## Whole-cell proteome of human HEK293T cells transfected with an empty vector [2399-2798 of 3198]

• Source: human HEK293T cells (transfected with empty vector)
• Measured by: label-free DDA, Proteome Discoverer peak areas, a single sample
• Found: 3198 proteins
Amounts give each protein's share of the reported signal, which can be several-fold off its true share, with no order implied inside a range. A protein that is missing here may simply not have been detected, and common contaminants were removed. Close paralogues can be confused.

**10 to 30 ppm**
• Tyrosine-protein kinase ABL2 (ABL2) [P42684]
• BRISC complex subunit Abraxas 2 (ABRAXAS2) [Q15018]
• Acetyl-CoA carboxylase 1 (ACACA) [Q13085]
• Very long-chain specific acyl-CoA dehydrogenase, mitochondrial (ACADVL) [P49748]
• Acyl-coenzyme A thioesterase 2, mitochondrial (ACOT2) [P49753]
• Long-chain-fatty-acid--CoA ligase 1 (ACSL1) [P33121]
• Gamma-adducin (ADD3) [Q9UEY8]
• ADP-dependent glucokinase (ADPGK) [Q9BRR6]
• GTP:AMP phosphotransferase AK3, mitochondrial (AK3) [Q9UIJ7]
• A-kinase anchor protein 1, mitochondrial (AKAP1) [Q92667]
• A-kinase anchor protein 8 (AKAP8) [O43823]
• Proline-rich AKT1 substrate 1 (AKT1S1) [Q96B36]
• Retinal dehydrogenase 2 (ALDH1A2) [O94788]
• Alpha-1,3/1,6-mannosyltransferase ALG2 (ALG2) [Q9H553]
• RNA demethylase ALKBH5 (ALKBH5) [Q6P6C2]
• Anaphase-promoting complex subunit 7 (ANAPC7) [Q9UJX3]
• AP-1 complex subunit sigma-2 (AP1S2) [P56377]
• Arfaptin-2 (ARFIP2) [P53365]
• Rho GTPase-activating protein 35 (ARHGAP35) [Q9NRY4]
• PRA1 family protein 3 (ARL6IP5) [O75915]
• Armadillo repeat-containing protein 6 (ARMC6) [Q6NXE6]
• Armadillo repeat-containing X-linked protein 3 (ARMCX3) [Q9UH62]
• Activating transcription factor 7-interacting protein 1 (ATF7IP) [Q6VMQ6]
• ATPase inhibitor, mitochondrial (ATP5IF1) [Q9UII2]
• V-type proton ATPase subunit C 1 (ATP6V1C1) [P21283]
• Transcriptional regulator ATRX (ATRX) [P46100]
• BRISC and BRCA1-A complex member 1 (BABAM1) [Q9NWV8]
• BRISC and BRCA1-A complex member 2 (BABAM2) [Q9NXR7]
• BAR/IMD domain-containing adapter protein 2 (BAIAP2) [Q9UQB8]
• Bromodomain adjacent to zinc finger domain protein 2A (BAZ2A) [Q9UIF9]
• Myc box-dependent-interacting protein 1 (BIN1) [O00499]
• Dual E2 ubiquitin-conjugating enzyme/E3 ubiquitin-protein ligase BIRC6 (BIRC6) [Q9NR09]
• Polycomb complex protein BMI-1 (BMI1) [P35226]
• BolA-like protein 1 (BOLA1) [Q9Y3E2]
• BLOC-1-related complex subunit 6 (BORCS6) [Q96GS4]
• Protein BUD31 homolog (BUD31) [P41223]
• Uncharacterized protein C11orf98 (C11orf98) [E9PRG8]
• Protein C10 (C12orf57) [Q99622]
• Calcium-binding protein 39 (CAB39) [Q9Y376]
• Adenylyl cyclase-associated protein 2 (CAP2) [P40123]
• Caspase-7 (CASP7) [P55210]
• Calpastatin (CAST) [P20810]
• Coiled-coil domain-containing protein 22 (CCDC22) [O60826]
• Cyclin-T1 (CCNT1) [O60563]
• Copper chaperone for superoxide dismutase (CCS) [O14618]
• Serine/threonine-protein kinase MRCK beta (CDC42BPB) [Q9Y5S2]
• Cdc42 effector protein 1 (CDC42EP1) [Q00587]
• Cdc42 effector protein 4 (CDC42EP4) [Q9H3Q1]
• Centromere protein H (CENPH) [Q9H3R5]
• Cilia- and flagella-associated protein 20 (CFAP20) [Q9Y6A4]
• CGG triplet repeat-binding protein 1 (CGGBP1) [Q9UFW8]
• Small ribosomal subunit protein mS37 (CHCHD1) [Q96BP2]
• MICOS complex subunit MIC25 (CHCHD6) [Q9BRQ6]
• Chromodomain-helicase-DNA-binding protein 1 (CHD1) [O14646]
• Serine/threonine-protein kinase Chk1 (CHEK1) [O14757]
• Serine/threonine-protein kinase Chk2 (CHEK2) [O96017]
• Chromatin accessibility complex protein 1 (CHRAC1) [Q9NRG0]
• Protein CIP2A (CIP2A) [Q8TCG1]
• Cip1-interacting zinc finger protein (CIZ1) [Q9ULV3]
• CLIP-associating protein 1 (CLASP1) [Q7Z460]
• CLIP-associating protein 2 (CLASP2) [O75122]
• Cap-specific mRNA (nucleoside-2'-O-)-methyltransferase 1 (CMTR1) [Q8N1G2]
• CCR4-NOT transcription complex subunit 1 (CNOT1) [A5YKK6]
• CCR4-NOT transcription complex subunit 10 (CNOT10) [Q9H9A5]
• CCR4-NOT transcription complex subunit 3 (CNOT3) [O75175]
• Bifunctional coenzyme A synthase (COASY) [Q13057]
• Conserved oligomeric Golgi complex subunit 1 (COG1) [Q8WTW3]
• Conserved oligomeric Golgi complex subunit 3 (COG3) [Q96JB2]
• Conserved oligomeric Golgi complex subunit 5 (COG5) [Q9UP83]
• Coilin (COIL) [P38432]
• COMM domain-containing protein 3 (COMMD3) [Q9UBI1]
• COMM domain-containing protein 9 (COMMD9) [Q9P000]
• COP9 signalosome complex subunit 7b (COPS7B) [Q9H9Q2]
• Coronin-1A (CORO1A) [P31146]
• Carboxypeptidase D (CPD) [O75976]
• Cleavage and polyadenylation specificity factor subunit 4 (CPSF4) [O95639]
• Carnitine O-palmitoyltransferase 2, mitochondrial (CPT2) [P23786]
• Cartilage-associated protein (CRTAP) [O75718]
• Dipeptidyl peptidase 1 (CTSC) [P53634]
• CTTNBP2 N-terminal-like protein (CTTNBP2NL) [Q9P2B4]
• Homeobox protein cut-like 1 (CUX1) [P39880]
• CWF19-like protein 1 (CWF19L1) [Q69YN2]
• NADH-cytochrome b5 reductase 1 (CYB5R1) [Q9UHQ9]
• Lipoamide acyltransferase component of branched-chain alpha-keto acid dehydrogenase complex, mitochondrial (DBT) [P11182]
• DDB1- and CUL4-associated factor 16 (DCAF16) [Q9NXF7]
• DCN1-like protein 5 (DCUN1D5) [Q9BTE7]
• Putative hydrolase DDAH2 (DDAH2) [O95865]
• ATP-dependent RNA helicase DDX24 (DDX24) [Q9GZR7]
• ATP-dependent RNA helicase DDX51 (DDX51) [Q8N8A6]
• Probable ATP-dependent RNA helicase DDX56 (DDX56) [Q9NY93]
• Dehydrogenase/reductase SDR family member 4 (DHRS4) [Q9BTZ2]
• 2-oxoadipate dehydrogenase complex component E1 (DHTKD1) [Q96HY7]
• ATP-dependent RNA helicase DHX29 (DHX29) [Q7Z478]
• Disks large homolog 1 (DLG1) [Q12959]
• Dynein axonemal assembly factor 5 (DNAAF5) [Q86Y56]
• DnaJ homolog subfamily C member 10 (DNAJC10) [Q8IXB1]
• DnaJ homolog subfamily C member 11 (DNAJC11) [Q9NVH1]
• Mitochondrial import inner membrane translocase subunit TIM14 (DNAJC19) [Q96DA6]
• Zinc finger protein ubi-d4 (DPF2) [Q92785]
• Dolichol-phosphate mannosyltransferase subunit 1 (DPM1) [O60762]
• Developmentally-regulated GTP-binding protein 2 (DRG2) [P55039]
• Ethylmalonyl-CoA decarboxylase (ECHDC1) [Q9NTX5]
• Enhancer of mRNA-decapping protein 3 (EDC3) [Q96F86]
• Polycomb protein EED (EED) [O75530]
• Histone-lysine N-methyltransferase EHMT1 (EHMT1) [Q9H9B1]
• Eukaryotic translation initiation factor 4E type 2 (EIF4E2) [O60573]
• Elongin-A (ELOA) [Q14241]
• ER membrane protein complex subunit 8 (EMC8) [O43402]
• Epoxide hydrolase 1 (EPHX1) [P07099]
• Epiplakin (EPPK1) [P58107]
• Protein phosphatase EYA3 (EYA3) [Q99504]
• Junctional adhesion molecule A (F11R) [Q9Y624]
• Fanconi anemia group I protein (FANCI) [Q9NVI1]
• FK506-binding protein 15 (FKBP15) [Q5T1M5]
• Flotillin-1 (FLOT1) [O75955]
• Forkhead box protein K1 (FOXK1) [P85037]
• Forkhead box protein K2 (FOXK2) [Q01167]
• Alpha-ketoglutarate-dependent dioxygenase FTO (FTO) [Q9C0B1]
• tRNA (cytidine(32)/guanosine(34)-2'-O)-methyltransferase (FTSJ1) [Q9UET6]
• Cyclin-G-associated kinase (GAK) [O14976]
• GTPase-activating protein and VPS9 domain-containing protein 1 (GAPVD1) [Q14C86]
• Intron Large complex component GCFC2 (GCFC2) [P16383]
• Glutamate--cysteine ligase catalytic subunit (GCLC) [P48506]
• Gem-associated protein 6 (GEMIN6) [Q8WXD5]
• GDP-L-fucose synthase (GFUS) [Q13630]
• ADP-ribosylation factor-binding protein GGA1 (GGA1) [Q9UJY5]
• Gamma-glutamyl hydrolase (GGH) [Q92820]
• DNA replication complex GINS protein PSF1 (GINS1) [Q14691]
• Mannose-1-phosphate guanylyltransferase regulatory subunit alpha (GMPPA) [Q96IJ6]
• GMP reductase 2 (GMPR2) [Q9P2T1]
• Guanine nucleotide-binding protein G(q) subunit alpha (GNAQ) [P50148]
• Golgin subfamily A member 2 (GOLGA2) [Q08379]
• G patch domain-containing protein 4 (GPATCH4) [Q5T3I0]
• G patch domain-containing protein 8 (GPATCH8) [Q9UKJ3]
• GRIP1-associated protein 1 (GRIPAP1) [Q4V328]
• Glycogen synthase kinase-3 beta (GSK3B) [P49841]
• Gelsolin (GSN) [P06396]
• General transcription factor IIF subunit 2 (GTF2F2) [P13984]
• General transcription factor 3C polypeptide 4 (GTF3C4) [Q9UKN8]
• 2-hydroxyacyl-CoA lyase 1 (HACL1) [Q9UJ83]
• HAUS augmin-like complex subunit 8 (HAUS8) [Q9BT25]
• Holocytochrome c-type synthase (HCCS) [P53701]
• Haloacid dehalogenase-like hydrolase domain-containing protein 2 (HDHD2) [Q9H0R4]
• HEAT repeat-containing protein 3 (HEATR3) [Q7Z4Q2]
• Heme-binding protein 1 (HEBP1) [Q9NRV9]
• E3 ubiquitin-protein ligase HECTD1 (HECTD1) [Q9ULT8]
• Protein HEXIM1 (HEXIM1) [O94992]
• 3-hydroxyisobutyryl-CoA hydrolase, mitochondrial (HIBCH) [Q6NVY1]
• Protein Hook homolog 1 (HOOK1) [Q9UJC3]
• HCLS1-binding protein 3 (HS1BP3) [Q53T59]
• Heat shock factor protein 1 (HSF1) [Q00613]
• Huntingtin-interacting protein K (HYPK) [Q9NX55]
• Interferon-related developmental regulator 1 (IFRD1) [O00458]
• Cation-independent mannose-6-phosphate receptor (IGF2R) [P11717]
• Protein Red (IK) [Q13123]
• NF-kappa-B essential modulator (IKBKG) [Q9Y6K9]
• 2-hydroxyacyl-CoA lyase 2 (ILVBL) [A1L0T0]
• Integrator complex subunit 7 (INTS7) [Q9NVH2]
• Interferon regulatory factor 2-binding protein 1 (IRF2BP1) [Q8IU81]
• Probable E3 ubiquitin-protein ligase IRF2BPL (IRF2BPL) [Q9H1B7]
• Immunity-related GTPase family Q protein (IRGQ) [Q8WZA9]
• Iron-sulfur cluster assembly 2 homolog, mitochondrial (ISCA2) [Q86U28]
• IST1 homolog (IST1) [P53990]
• E3 ubiquitin-protein ligase KCMF1 (KCMF1) [Q9P0J7]
• Histone-lysine N-methyltransferase 2A (KMT2A) [Q03164]
• Importin subunit alpha-4 (KPNA3) [O00505]
• Importin subunit alpha-3 (KPNA4) [O00629]
• L-2-hydroxyglutarate dehydrogenase, mitochondrial (L2HGDH) [Q9H9P8]
• Leucine carboxyl methyltransferase 1 (LCMT1) [Q9UIC8]
• LIM domain and actin-binding protein 1 (LIMA1) [Q9UHB6]
• Protein lin-9 homolog (LIN9) [Q5TKA1]
• Lipopolysaccharide-responsive and beige-like anchor protein (LRBA) [P50851]
• Lysophospholipase-like protein 1 (LYPLAL1) [Q5VWZ2]
• Protein LZIC (LZIC) [Q8WZA0]
• E3 ubiquitin-protein transferase MAEA (MAEA) [Q7L5Y9]
• Melanoma-associated antigen D1 (MAGED1) [Q9Y5V3]
• Microtubule-associated protein 1S (MAP1S) [Q66K74]
• Mitogen-activated protein kinase 14 (MAPK14) [Q16539]
• Mitochondrial antiviral-signaling protein (MAVS) [Q7Z434]
• Midasin (MDN1) [Q9NU22]
• NADP-dependent malic enzyme (ME1) [P48163]
• Methyl-CpG-binding protein 2 (MECP2) [P51608]
• Mediator of RNA polymerase II transcription subunit 15 (MED15) [Q96RN5]
• Mediator of RNA polymerase II transcription subunit 19 (MED19) [A0JLT2]
• Microfibrillar-associated protein 1 (MFAP1) [P55081]
• Protein MGARP (MGARP) [Q8TDB4]
• Methylmalonyl-CoA mutase, mitochondrial (MMUT) [P22033]
• ATPase MORC2 (MORC2) [Q9Y6X9]
• MORC family CW-type zinc finger protein 3 (MORC3) [Q14149]
• Mitochondrial pyruvate carrier 1 (MPC1) [Q9Y5U8]
• DNA-3-methyladenine glycosylase (MPG) [P29372]
• 55 kDa erythrocyte membrane protein (MPP1) [Q00013]
• Large ribosomal subunit protein uL15m (MRPL15) [Q9P015]
• Large ribosomal subunit protein uL22m (MRPL22) [Q9NWU5]
• Large ribosomal subunit protein mL40 (MRPL40) [Q9NQ50]
• Large ribosomal subunit protein mL52 (MRPL52) [Q86TS9]
• Large ribosomal subunit protein mL66 (MRPS18A) [Q9NVS2]
• Small ribosomal subunit protein mS25 (MRPS25) [P82663]
• Large ribosomal subunit protein mL65 (MRPS30) [Q9NP92]
• Translation initiation factor IF-2, mitochondrial (MTIF2) [P46199]
• Serine/threonine-protein kinase mTOR (MTOR) [P42345]
• Unconventional myosin-Ib (MYO1B) [O43795]
• Unconventional myosin-VI (MYO6) [Q9UM54]
• Nucleus accumbens-associated protein 1 (NACC1) [Q96RE7]
• NAD kinase 2, mitochondrial (NADK2) [Q4G0N4]
• Gamma-soluble NSF attachment protein (NAPG) [Q99747]
• Condensin-2 complex subunit D3 (NCAPD3) [P42695]
• Complex I intermediate-associated protein 30, mitochondrial (NDUFAF1) [Q9Y375]
• NADH dehydrogenase [ubiquinone] iron-sulfur protein 2, mitochondrial (NDUFS2) [O75306]
• Serine/threonine-protein kinase Nek7 (NEK7) [Q8TDX7]
• Ribosome quality control complex subunit NEMF (NEMF) [O60524]
• Nuclear factor NF-kappa-B p105 subunit (NFKB1) [P19838]
• NFU1 iron-sulfur cluster scaffold homolog, mitochondrial (NFU1) [Q9UMS0]
• NF-X1-type zinc finger protein NFXL1 (NFXL1) [Q6ZNB6]
• Nuclear transcription factor Y subunit alpha (NFYA) [P23511]
• Nischarin (NISCH) [Q9Y2I1]
• Deaminated glutathione amidase (NIT1) [Q86X76]
• NF-kappa-B inhibitor-interacting Ras-like protein 2 (NKIRAS2) [Q9NYR9]
• Nardilysin (NRDC) [O43847]
• Ribosome biogenesis protein NSA2 homolog (NSA2) [O95478]
• Histone-lysine N-methyltransferase NSD2 (NSD2) [O96028]
• Non-structural maintenance of chromosomes element 3 homolog (NSMCE3) [Q96MG7]
• N-terminal Xaa-Pro-Lys N-methyltransferase 1 (NTMT1) [Q9BV86]
• NudC domain-containing protein 1 (NUDCD1) [Q96RS6]
• Acyl-coenzyme A diphosphatase NUDT19 (NUDT19) [A8MXV4]
• OCIA domain-containing protein 1 (OCIAD1) [Q9NX40]
• Inositol polyphosphate 5-phosphatase OCRL (OCRL) [Q01968]
• Dynamin-like GTPase OPA1, mitochondrial (OPA1) [O60313]
• Oxysterol-binding protein-related protein 8 (OSBPL8) [Q9BZF1]
• Prolyl 3-hydroxylase 1 (P3H1) [Q32P28]
• Prolyl 4-hydroxylase subunit alpha-1 (P4HA1) [P13674]
• RNA polymerase II-associated factor 1 homolog (PAF1) [Q8N7H5]
• Polyadenylate-binding protein-interacting protein 1 (PAIP1) [Q9H074]
• Serine/threonine-protein kinase PAK 4 (PAK4) [O96013]
• Palladin (PALLD) [Q8WX93]
• PRKC apoptosis WT1 regulator protein (PAWR) [Q96IZ0]
• Lymphokine-activated killer T-cell-originated protein kinase (PBK) [Q96KB5]
• Pre-mRNA cleavage complex 2 protein Pcf11 (PCF11) [O94913]
• Prenylcysteine oxidase 1 (PCYOX1) [Q9UHG3]
• Choline-phosphate cytidylyltransferase A (PCYT1A) [P49585]
• PDZ and LIM domain protein 7 (PDLIM7) [Q9NR12]
• [Pyruvate dehydrogenase [acetyl-transferring]]-phosphatase 1, mitochondrial (PDP1) [Q9P0J1]
• 3-phosphoinositide-dependent protein kinase 1 (PDPK1) [O15530]
• Sister chromatid cohesion protein PDS5 homolog B (PDS5B) [Q9NTI5]
• Proline-, glutamic acid- and leucine-rich protein 1 (PELP1) [Q8IZL8]
• Phosphoinositide 3-kinase regulatory subunit 4 (PIK3R4) [Q99570]
• Phosphatidylinositol 5-phosphate 4-kinase type-2 alpha (PIP4K2A) [P48426]
• Pirin (PIR) [O00625]
• Serine/threonine-protein kinase N1 (PKN1) [Q16512]
• Procollagen-lysine,2-oxoglutarate 5-dioxygenase 2 (PLOD2) [O00469]
• RNA-binding protein PNO1 (PNO1) [Q9NRX1]
• Pogo transposable element with ZNF domain (POGZ) [Q7Z3K3]
• DNA polymerase beta (POLB) [P06746]
• Polymerase delta-interacting protein 2 (POLDIP2) [Q9Y2S7]
• DNA-directed RNA polymerase III subunit RPC2 (POLR3B) [Q9NW08]
• DNA-directed RNA polymerase III subunit RPC4 (POLR3D) [P05423]
• DNA-directed RNA polymerase III subunit RPC6 (POLR3F) [Q9H1D9]
• Phosphopantothenoylcysteine decarboxylase (PPCDC) [Q96CD2]
• Liprin-alpha-3 (PPFIA3) [O75145]
• Peptidyl-prolyl cis-trans isomerase E (PPIE) [Q9UNP9]
• Protein phosphatase 1 regulatory subunit 12A (PPP1R12A) [O14974]
• Serine/threonine-protein phosphatase 2A 55 kDa regulatory subunit B alpha isoform (PPP2R2A) [P63151]
• Serine/threonine-protein phosphatase 4 catalytic subunit (PPP4C) [P60510]
• Serine/threonine-protein phosphatase 4 regulatory subunit 1 (PPP4R1) [Q8TF05]
• Serine/threonine-protein phosphatase 4 regulatory subunit 2 (PPP4R2) [Q9NY27]
• Guanine nucleotide-exchange factor SEC12 (PREB) [Q9HCU5]
• 5'-AMP-activated protein kinase catalytic subunit alpha-2 (PRKAA2) [P54646]
• Protein PRRC1 (PRRC1) [Q96M27]
• Pseudouridine-5'-phosphatase (PUDP) [Q08623]
• Glycogen phosphorylase, muscle form (PYGM) [P11217]
• Rab3 GTPase-activating protein non-catalytic subunit (RAB3GAP2) [Q9H2M9]
• Ras-related protein Rab-9A (RAB9A) [P51151]
• Rac GTPase-activating protein 1 (RACGAP1) [Q9H0H5]
• RAF proto-oncogene serine/threonine-protein kinase (RAF1) [P04049]
• Ankycorbin (RAI14) [Q9P0K7]
• Ran-binding protein 10 (RANBP10) [Q6VN20]
• Putative RNA-binding protein 15B (RBM15B) [Q8NDT2]
• Retinol-binding protein 1 (RBP1) [P09455]
• Retinol dehydrogenase 14 (RDH14) [Q9HBH5]
• DNA-binding protein REPIN1 (REPIN1) [Q9BWE0]
• RalBP1-associated Eps domain-containing protein 1 (REPS1) [Q96D71]
• Regulator of G-protein signaling 10 (RGS10) [O43665]
• Rho-related GTP-binding protein RhoG (RHOG) [P84095]
• Chaperone Ric-8A (RIC8A) [Q9NPQ8]
• Telomere-associated protein RIF1 (RIF1) [Q5UIP0]
• Ribonuclease H2 subunit B (RNASEH2B) [Q5TBB1]
• Rho-associated protein kinase 2 (ROCK2) [O75116]
• Ribosomal protein uL30-like (RPL7L1) [Q6DKI1]
• Ribonuclease P protein subunit p25-like protein (RPP25L) [Q8N5L8]
• Ribosomal protein S6 kinase alpha-3 (RPS6KA3) [P51812]
• Pseudouridylate synthase RPUSD2 (RPUSD2) [Q8IZ73]
• Ras-related protein R-Ras2 (RRAS2) [P62070]
• Remodeling and spacing factor 1 (RSF1) [Q96T23]
• Protein S100-P (S100P) [P25815]
• Phosphatidylinositol-3-phosphatase SAC1 (SACM1L) [Q9NTJ5]
• SAP30-binding protein (SAP30BP) [Q9UHR5]
• Sex comb on midleg-like protein 2 (SCML2) [Q9UQR0]
• Short coiled-coil protein (SCOC) [Q9UIL1]
• SCY1-like protein 2 (SCYL2) [Q6P3W7]
• Signal peptidase complex catalytic subunit SEC11A (SEC11A) [P67812]
• Selenide, water dikinase 2 (SEPHS2) [Q99611]
• Histone-lysine N-methyltransferase SETD7 (SETD7) [Q8WTS6]
• SAGA-associated factor 29 (SGF29) [Q96ES7]
• Small glutamine-rich tetratricopeptide repeat-containing protein beta (SGTB) [Q96EQ0]
• SH3 and PX domain-containing protein 2B (SH3PXD2B) [A1X283]
• Serine hydroxymethyltransferase, cytosolic (SHMT1) [P34896]
• Paired amphipathic helix protein Sin3a (SIN3A) [Q96ST3]
• Mitochondrial dicarboxylate carrier (SLC25A10) [Q9UBX3]
• Mitochondrial 2-oxoglutarate/malate carrier protein (SLC25A11) [Q02978]
• Electrogenic aspartate/glutamate antiporter SLC25A12, mitochondrial (SLC25A12) [O75746]
• Large neutral amino acids transporter small subunit 1 (SLC7A5) [Q01650]
• STE20-like serine/threonine-protein kinase (SLK) [Q9H2G2]
• Stromal membrane-associated protein 1 (SMAP1) [Q8IYB5]
• Structural maintenance of chromosomes protein 6 (SMC6) [Q96SB8]
• Protein-lysine N-trimethyltransferase SMYD5 (SMYD5) [Q6GMV2]
• SNARE-associated protein Snapin (SNAPIN) [O95295]
• Sorting nexin-4 (SNX4) [O95219]
• Spectrin beta chain, non-erythrocytic 2 (SPTBN2) [O15020]
• Serine palmitoyltransferase 1 (SPTLC1) [O15269]
• S1 RNA-binding domain-containing protein 1 (SRBD1) [Q8N5C6]
• Proto-oncogene tyrosine-protein kinase Src (SRC) [P12931]
• SRSF protein kinase 2 (SRPK2) [P78362]
• STAM-binding protein (STAMBP) [O95630]
• Signal transducer and activator of transcription 3 (STAT3) [P40763]
• Stromal interaction molecule 1 (STIM1) [Q13586]
• Serine/threonine-protein kinase 24 (STK24) [Q9Y6E0]
• Striatin-4 (STRN4) [Q9NRL3]
• Dolichyl-diphosphooligosaccharide--protein glycosyltransferase subunit STT3A (STT3A) [P46977]
• Syntaxin-18 (STX18) [Q9P2W9]
• Syntaxin-5 (STX5) [Q13190]
• Syntaxin-binding protein 3 (STXBP3) [O00186]
• SURP and G-patch domain-containing protein 1 (SUGP1) [Q8IWZ8]
• Transcriptional adapter 3 (TADA3) [O75528]
• Transcription initiation factor TFIID subunit 10 (TAF10) [Q12962]
• Transcription initiation factor TFIID subunit 9 (TAF9) [Q16594]
• Phosphatidate cytidylyltransferase, mitochondrial (TAMM41) [Q96BW9]
• TBC1 domain family member 15 (TBC1D15) [Q8TC07]
• TBC1 domain family member 4 (TBC1D4) [O60343]
• TBC1 domain family member 9B (TBC1D9B) [Q66K14]
• Tubulin-specific chaperone C (TBCC) [Q15814]
• Transducin beta-like protein 3 (TBL3) [Q12788]
• Ribosome quality control complex subunit TCF25 (TCF25) [Q9BQ70]
• Alpha-globin transcription factor CP2 (TFCP2) [Q12800]
• THO complex subunit 7 (THOC7) [Q6I9Y2]
• tRNA (guanine(6)-N(2))-methyltransferase THUMP3 (THUMPD3) [Q9BV44]
• Mitochondrial import inner membrane translocase subunit Tim9 (TIMM9) [Q9Y5J7]
• Transmembrane protein 209 (TMEM209) [Q96SK2]
• TRAF2 and NCK-interacting protein kinase (TNIK) [Q9UKE5]
• Target of Myb1 membrane trafficking protein (TOM1) [O60784]
• Mitochondrial import receptor subunit TOM7 homolog (TOMM7) [Q9P0U1]
• TOX high mobility group box family member 4 (TOX4) [O94842]
• Cdc42-interacting protein 4 (TRIP10) [Q15642]
• E3 ubiquitin-protein ligase TRIP12 (TRIP12) [Q14669]
• tRNA (guanine(27)-N(2))-dimethyltransferase (TRMT1L) [Q7Z2T5]
• Tuberin (TSC2) [P49815]
• Gamma-tubulin complex component 2 (TUBGCP2) [Q9BSJ2]
• Thymidylate synthase (TYMS) [P04818]
• Ubiquitin-associated domain-containing protein 1 (UBAC1) [Q9BSL1]
• E3 ubiquitin-protein ligase UBR4 (UBR4) [Q5T4S7]
• UBX domain-containing protein 4 (UBXN4) [Q92575]
• UBX domain-containing protein 7 (UBXN7) [O94888]
• Unconventional prefoldin RPB5 interactor 1 (URI1) [O94763]
• Ubiquitin carboxyl-terminal hydrolase 19 (USP19) [O94966]
• Vacuolar protein-sorting-associated protein 25 (VPS25) [Q9BRG1]
• Vacuolar protein-sorting-associated protein 36 (VPS36) [Q86VN1]
• Vacuolar protein sorting-associated protein 45 (VPS45) [Q9NRW7]
• Wings apart-like protein homolog (WAPL) [Q7Z5K2]
• WD repeat-containing protein 3 (WDR3) [Q9UNX4]
• tRNA (guanine-N(7)-)-methyltransferase non-catalytic subunit WDR4 (WDR4) [P57081]
• WD repeat-containing protein 74 (WDR74) [Q6RFH5]
• WD repeat-containing protein 82 (WDR82) [Q6UXN9]
• Telomerase Cajal body protein 1 (WRAP53) [Q9BUR4]
• Pre-mRNA-splicing factor SYF1 (XAB2) [Q9HCS7]
• Exportin-T (XPOT) [O43592]
• Transcriptional coactivator YAP1 (YAP1) [P46937]
• Tyrosine--tRNA ligase, mitochondrial (YARS2) [Q9Y2Z4]
• Protein yippee-like 5 (YPEL5) [P62699]
• Zinc finger and BTB domain-containing protein 21 (ZBTB21) [Q9ULJ3]
• Zinc finger CCCH domain-containing protein 11A (ZC3H11A) [O75152]
• Zinc finger CCCH domain-containing protein 13 (ZC3H13) [Q5T200]
• Zinc finger C3HC-type protein 1 (ZC3HC1) [Q86WB0]
• Zinc finger CCHC domain-containing protein 3 (ZCCHC3) [Q9NUD5]
• Zinc finger CCHC domain-containing protein 8 (ZCCHC8) [Q6NZY4]
• Zinc finger protein 24 (ZNF24) [P17028]
• Zinc finger protein 384 (ZNF384) [Q8TF68]
• Zinc finger protein 428 (ZNF428) [Q96B54]
• Zinc finger HIT domain-containing protein 2 (ZNHIT2) [Q9UHR6]
• Centromere/kinetochore protein zw10 homolog (ZW10) [O43264]

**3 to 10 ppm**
• Gamma-crystallin D (CRYGD) [P07320]
• Epidermal growth factor receptor substrate 15 (EPS15) [P42566]
• Golgi integral membrane protein 4 (GOLIM4) [O00461]
• Lysophosphatidylcholine acyltransferase 1 (LPCAT1) [Q8NF37]
• Polyhomeotic-like protein 2 (PHC2) [Q8IXK0]
• PHD finger protein 14 (PHF14) [O94880]
• Phosphatidylinositol 5-phosphate 4-kinase type-2 beta (PIP4K2B) [P78356]
• Receptor-type tyrosine-protein phosphatase delta (PTPRD) [P23468]
• Queuine tRNA-ribosyltransferase accessory subunit 2 (QTRT2) [Q9H974]
• Ribonuclease P protein subunit p38 (RPP38) [P78345]
• Solute carrier family 12 member 2 (SLC12A2) [P55011]
• Ubiquitin-conjugating enzyme E2 A (UBE2A) [P49459]